Title: Liver mitochondria of chow-fed mice treated with a mitochondrial transcription inhibitor versus vehicle (rows 1–167 of 501)

Male C57BL/6N mice on a standard chow diet were given an oral inhibitor of mitochondrial transcription (IMT) or vehicle for four weeks. IMT inhibits POLRMT, the mitochondrial RNA polymerase, reducing expression of the mtDNA-encoded rRNAs and respiratory chain subunits. Liver mitochondria were purified on a Percoll gradient for proteomics.

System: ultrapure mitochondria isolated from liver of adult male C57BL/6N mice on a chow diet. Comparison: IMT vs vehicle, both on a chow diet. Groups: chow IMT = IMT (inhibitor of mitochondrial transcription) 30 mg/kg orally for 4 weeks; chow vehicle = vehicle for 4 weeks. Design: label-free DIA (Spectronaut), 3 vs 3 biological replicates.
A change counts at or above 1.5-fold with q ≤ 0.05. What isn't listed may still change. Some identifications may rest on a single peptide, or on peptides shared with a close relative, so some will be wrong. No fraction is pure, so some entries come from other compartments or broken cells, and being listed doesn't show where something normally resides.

Of 2363 proteins tested, 238 were higher and 263 lower in “chow IMT” than in “chow vehicle”.

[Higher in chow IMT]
* Gtpbp3 5-taurinomethyluridine-[tRNA] synthase subunit GTPB3, mitochondrial | 6.3x, q=0.002
* Ckmt2 Creatine kinase S-type, mitochondrial | 4.7x, q=0.01
* Pxdn Peroxidasin homolog | 4.5x, q=0.0003
* Ptma Prothymosin alpha | 4.1x, q=0.0008
* Mrs2 Magnesium transporter MRS2 homolog, mitochondrial | 4.1x, q=0.001
* Chchd10 Coiled-coil-helix-coiled-coil-helix domain-containing 10 | 4x, q=0.0004
* Cyp4a14 Cytochrome P450 4A14 | 3.9x, q=0.0005
* Acot2 Acyl-coenzyme A thioesterase 2, mitochondrial | 3.8x, q=0.0005
* Spryd4 SPRY domain-containing protein 4 | 3.5x, q=0.0002
* Tmem242 Transmembrane protein 242 | 3.2x, q=0.002
* Crls1 Cardiolipin synthase (CMP-forming) | 3.1x, q=0.0002
* Pisd Phosphatidylserine decarboxylase proenzyme, mitochondrial | 2.9x, q=8e-05
* Sqor Sulfide:quinone oxidoreductase, mitochondrial | 2.9x, q=0.0008
* Cox15 Heme A synthase COX15 | 2.8x, q=0.0001
* Micu2 Calcium uptake protein 2, mitochondrial | 2.8x, q=0.002
* D2hgdh D-2-hydroxyglutarate dehydrogenase, mitochondrial | 2.8x, q=0.0007
* 2310061I04Rik RIKEN cDNA 2310061I04 gene | 2.7x, q=0.0006
* Hemk1 MTRF1L release factor glutamine methyltransferase | 2.7x, q=0.01
* Chchd6 MICOS complex subunit Mic25 | 2.6x, q=0.001
* Mgst3 Glutathione S-transferase 3, mitochondrial | 2.6x, q=0.002
* Ddo D-aspartate oxidase | 2.5x, q=0.005
* Cebpzos Protein CEBPZOS | 2.5x, q=0.002
* Nudt2 Bis(5'-nucleosyl)-tetraphosphatase [asymmetrical] | 2.5x, q=0.03
* Acot3 Acyl-coenzyme A thioesterase 3 | 2.4x, q=0.001
* Immp2l Mitochondrial inner membrane protease subunit 2 | 2.4x, q=0.007
* Mpc2 Mitochondrial pyruvate carrier 2 | 2.4x, q=0.0005
* Abcd2 ATP-binding cassette sub-family D member 2 | 2.4x, q=0.001
* Ebpl Emopamil-binding protein-like | 2.4x, q=0.02
* Grpel2 GrpE protein homolog 2, mitochondrial | 2.4x, q=0.005
* Cyp4a10 Cytochrome P450 4A10 | 2.4x, q=0.004
* Sycp1 Synaptonemal complex protein 1 | 2.3x, q=0.007
* Tmem14c Transmembrane protein 14C | 2.3x, q=0.002
* Hars2 Histidine--tRNA ligase, mitochondrial | 2.3x, q=0.001
* Slc25a16 Solute carrier family 25 member 16 | 2.3x, q=0.0005
* Immp1l Mitochondrial inner membrane protease subunit 1 | 2.3x, q=0.008
* Nudt13 NAD(P)H pyrophosphatase NUDT13, mitochondrial | 2.3x, q=0.02
* Cox18 Cytochrome c oxidase assembly protein COX18, mitochondrial | 2.3x, q=0.002
* Slc25a10 Mitochondrial dicarboxylate carrier | 2.3x, q=0.0006
* Acss3 Acyl-CoA synthetase short-chain family member 3, mitochondrial | 2.3x, q=0.0005
* Antkmt Adenine nucleotide translocase lysine N-methyltransferase | 2.3x, q=0.01
* Parl Presenilin-associated rhomboid-like protein, mitochondrial | 2.3x, q=0.003
* Mcur1 Mitochondrial calcium uniporter regulator 1 | 2.3x, q=0.003
* Sdhc Succinate dehydrogenase cytochrome b560 subunit, mitochondrial | 2.2x, q=0.007
* Polrmt DNA-directed RNA polymerase, mitochondrial | 2.2x, q=0.002
* Gm4952 Glycine N-acyltransferase-like protein | 2.2x, q=0.001
* Surf1 Surfeit locus protein 1 | 2.2x, q=0.0008
* Acaa1b 3-ketoacyl-CoA thiolase B, peroxisomal | 2.2x, q=0.005
* Acot13 Acyl-coenzyme A thioesterase 13 | 2.1x, q=0.001
* Fundc2 FUN14 domain-containing protein 2 | 2.1x, q=0.02
* Adck1 AarF domain-containing protein kinase 1 | 2.1x, q=0.005
* Rmnd1 Required for meiotic nuclear division protein 1 homolog | 2.1x, q=0.0008
* Slc25a20 Mitochondrial carnitine/acylcarnitine carrier protein | 2.1x, q=0.001
* Gm56451 Predicted gene, 56451 | 2.1x, q=0.01
* Sdhd Succinate dehydrogenase [ubiquinone] cytochrome b small subunit, mitochondrial | 2.1x, q=0.004
* Alas1 5-aminolevulinate synthase, non-specific, mitochondrial | 2.1x, q=0.01
* Acaa1a 3-ketoacyl-CoA thiolase A, peroxisomal | 2x, q=0.006
* Slc25a33 Solute carrier family 25 member 33 | 2x, q=0.02
* Elovl5 Very long chain fatty acid elongase 5 | 2x, q=0.01
* Ttc19 Tetratricopeptide repeat protein 19, mitochondrial | 2x, q=0.01
* Fmo4 Dimethylaniline monooxygenase [N-oxide-forming] 4 | 2x, q=0.01
* Micu1 Calcium uptake protein 1, mitochondrial | 2x, q=0.003
* Clybl Citramalyl-CoA lyase, mitochondrial | 2x, q=0.005
* Oma1 Metalloendopeptidase OMA1, mitochondrial | 2x, q=0.003
* Hibadh 3-hydroxyisobutyrate dehydrogenase, mitochondrial | 2x, q=0.001
* Mterf2 Transcription termination factor 2, mitochondrial | 2x, q=0.03
* Ghitm Growth hormone-inducible transmembrane protein | 2x, q=0.003
* Lactb Serine beta-lactamase-like protein LACTB, mitochondrial | 1.9x, q=0.004
* Atp5a1 ATP synthase subunit alpha | 1.9x, q=0.001
* Mcu Calcium uniporter protein, mitochondrial | 1.9x, q=0.003
* Dnajc19 Mitochondrial import inner membrane translocase subunit TIM14 | 1.9x, q=0.001
* Scd1 Acyl-CoA desaturase 1 | 1.9x, q=0.005
* Lyrm9 LYR motif-containing protein 9 | 1.9x, q=0.03
* Dmac2l ATP synthase subunit s, mitochondrial | 1.9x, q=0.004
* Crat Carnitine O-acetyltransferase | 1.9x, q=0.001
* Letmd1 LETM1 domain-containing protein 1 | 1.9x, q=0.003
* Abcb7 Iron-sulfur clusters transporter ABCB7, mitochondrial | 1.9x, q=0.002
* Ptms Parathymosin | 1.9x, q=0.005
* Smim26 Gene model 561, (NCBI) | 1.9x, q=0.02
* Pam16 Mitochondrial import inner membrane translocase subunit TIM16 | 1.9x, q=0.001
* Tspo Translocator protein | 1.9x, q=0.005
* Acot4 Peroxisomal succinyl-coenzyme A thioesterase | 1.9x, q=0.002
* Hebp1 Heme-binding protein 1 | 1.9x, q=0.001
* Sco2 Protein SCO2 homolog, mitochondrial | 1.9x, q=0.002

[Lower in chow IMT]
* Mrpl57 Large ribosomal subunit protein mL63 | 22x, q=0.0007
* Mrps14 Small ribosomal subunit protein uS14m | 11x, q=0.0003
* Mrpl51 Large ribosomal subunit protein mL51 | 10x, q=0.004
* Mrps18a Large ribosomal subunit protein mL66 | 9.5x, q=0.0002
* Uqcc3 Ubiquinol-cytochrome-c reductase complex assembly factor 3 | 9.2x, q=8e-05
* Mrpl11 Large ribosomal subunit protein uL11m | 8.8x, q=4e-05
* Mrps11 Small ribosomal subunit protein uS11m | 8.5x, q=8e-05
* Mrpl3 Large ribosomal subunit protein uL3m | 8.3x, q=4e-05
* Mrps7 Small ribosomal subunit protein uS7m | 7.9x, q=0.0001
* Sgk2 Serine/threonine-protein kinase Sgk2 | 7.7x, q=0.01
* Mrpl17 Large ribosomal subunit protein bL17m | 7.2x, q=4e-05
* Mrpl15 Large ribosomal subunit protein uL15m | 7.2x, q=4e-05
* Mrpl19 Large ribosomal subunit protein bL19m | 7.1x, q=4e-05
* Mrpl40 Large ribosomal subunit protein mL40 | 7x, q=4e-05
* Mrpl16 Large ribosomal subunit protein uL16m | 6.5x, q=0.0003
* Mrpl9 Large ribosomal subunit protein bL9m | 6.4x, q=4e-05
* Chchd1 Small ribosomal subunit protein mS37 | 6.3x, q=4e-05
* Mrpl34 Large ribosomal subunit protein bL34m | 6.2x, q=8e-05
* Mrps9 Small ribosomal subunit protein uS9m | 6.1x, q=8e-05
* Gadd45gip1 Large ribosomal subunit protein mL64 | 6.1x, q=4e-05
* Mrpl43 39S ribosomal protein L43, mitochondrial | 6x, q=4e-05
* Mrpl55 Large ribosomal subunit protein mL55 | 6x, q=0.0007
* Cox6a1 Cytochrome c oxidase subunit 6A1, mitochondrial | 5.9x, q=0.001
* Mrpl28 Large ribosomal subunit protein bL28m | 5.7x, q=8e-05
* Mrpl39 Large ribosomal subunit protein mL39 | 5.7x, q=5e-05
* Mrps21 Small ribosomal subunit protein bS21m | 5.6x, q=0.0003
* Mrpl30 Large ribosomal subunit protein uL30m | 5.6x, q=0.005
* Mrpl41 Large ribosomal subunit protein mL41 | 5.6x, q=4e-05
* Mrpl44 Large ribosomal subunit protein mL44 | 5.5x, q=4e-05
* Mrpl18 Large ribosomal subunit protein uL18m | 5.5x, q=8e-05
* Mrpl46 Large ribosomal subunit protein mL46 | 5.4x, q=6e-05
* Mtco2 Cytochrome c oxidase subunit 2 | 5.3x, q=4e-05
* Ptcd3 Small ribosomal subunit protein mS39 | 5.3x, q=4e-05
* Mrpl22 Large ribosomal subunit protein uL22m | 5.3x, q=0.0004
* Mrpl48 39S ribosomal protein L48, mitochondrial | 5.3x, q=0.001
* Vsig4 V-set and immunoglobulin domain-containing 4 | 5.2x, q=0.03
* Cox5b Cytochrome c oxidase subunit 5B, mitochondrial | 5.2x, q=4e-05
* Mrpl4 Large ribosomal subunit protein uL4m | 5.1x, q=9e-05
* Mrps33 Small ribosomal subunit protein mS33 | 5x, q=8e-05
* Septin11 Septin-11 | 5x, q=0.03
* Mrpl42 Large ribosomal subunit protein mL42 | 5x, q=0.003
* Mrps35 Small ribosomal subunit protein mS35 | 4.9x, q=8e-05
* Mrpl54 Large ribosomal subunit protein mL54 | 4.9x, q=0.0002
* Mrpl13 Large ribosomal subunit protein uL13m | 4.9x, q=6e-05
* Cox6b1 Cytochrome c oxidase subunit 6B1 | 4.8x, q=0.0001
* Mrpl38 Large ribosomal subunit protein mL38 | 4.8x, q=5e-05
* Ndufa1 NADH dehydrogenase [ubiquinone] 1 alpha subcomplex subunit 1 | 4.7x, q=0.0009
* Dap3 Small ribosomal subunit protein mS29 | 4.7x, q=8e-05
* Mrps12 Small ribosomal subunit protein uS12m | 4.7x, q=8e-05
* Mrpl47 Large ribosomal subunit protein uL29m | 4.6x, q=0.0001
* Mrpl32 Large ribosomal subunit protein bL32m | 4.6x, q=0.0003
* Mrpl45 Large ribosomal subunit protein mL45 | 4.6x, q=0.0001
* Mrps23 Small ribosomal subunit protein mS23 | 4.5x, q=4e-05
* Mrpl50 Large ribosomal subunit protein mL50 | 4.5x, q=5e-05
* Gal3st4 Galactose-3-O-sulfotransferase 4 | 4.5x, q=4e-05
* Mrps25 Small ribosomal subunit protein mS25 | 4.4x, q=0.0002
* Mrps5 Small ribosomal subunit protein uS5m | 4.3x, q=0.0001
* Lrpprc Leucine-rich PPR motif-containing protein, mitochondrial | 4.2x, q=6e-05
* Coa5 Cytochrome c oxidase assembly factor 5 | 4.2x, q=0.003
* Mrpl14 Large ribosomal subunit protein uL14m | 4.2x, q=0.0004
* Slirp SRA stem-loop-interacting RNA-binding protein, mitochondrial | 4.2x, q=0.0003
* Mrpl33 Large ribosomal subunit protein bL33m | 4.1x, q=0.0005
* Cox7a2 Cytochrome c oxidase subunit 7A2, mitochondrial | 4.1x, q=8e-05
* Mrps6 Small ribosomal subunit protein bS6m | 4x, q=5e-05
* Mrps16 Small ribosomal subunit protein bS16m | 4x, q=0.0001
* Mrpl2 Large ribosomal subunit protein uL2m | 4x, q=0.0003
* Mrps30 Large ribosomal subunit protein mL65 | 3.9x, q=6e-05
* Mrps2 Small ribosomal subunit protein uS2m | 3.9x, q=8e-05
* Cox6c Cytochrome c oxidase subunit 6C | 3.8x, q=6e-05
* Mrps24 Small ribosomal subunit protein uS3m | 3.8x, q=0.002
* Mrpl53 Large ribosomal subunit protein mL53 | 3.8x, q=0.0001
* Mrps22 Small ribosomal subunit protein mS22 | 3.8x, q=8e-05
* Mrps26 Small ribosomal subunit protein mS26 | 3.7x, q=9e-05
* Mrps18c Small ribosomal subunit protein bS18m | 3.7x, q=0.003
* Mrps17 Small ribosomal subunit protein uS17m | 3.6x, q=0.0006
* Mtco1 Cytochrome c oxidase subunit 1 | 3.6x, q=0.0001
* Mrpl23 Large ribosomal subunit protein uL23m | 3.6x, q=0.0003
* Aurkaip1 Small ribosomal subunit protein mS38 | 3.6x, q=5e-05
* Mrpl24 Large ribosomal subunit protein uL24m | 3.6x, q=0.0003
* Mrps15 Small ribosomal subunit protein uS15m | 3.6x, q=0.0004
* mt-Nd3 NADH-ubiquinone oxidoreductase chain 3 | 3.5x, q=0.0005
* Mrpl58 Large ribosomal subunit protein mL62 | 3.4x, q=0.0008
* Mrps18b Small ribosomal subunit protein mS40 | 3.4x, q=0.0005
* Clint1 Clathrin interactor 1 | 3.4x, q=0.004

Most of the strongest decreases are proteins of the mitochondrial ribosome, which becomes unstable without its mtDNA-encoded rRNAs, together with respiratory chain subunits of complexes I and IV (Ndufb8, Cox6a1, Cox5a). Among the increases are enzymes linked to fatty acid handling (Cyp4a14, Acot2, Acot3, Acat1, Acad10) and to inner membrane lipid synthesis (Crls1, Pisd).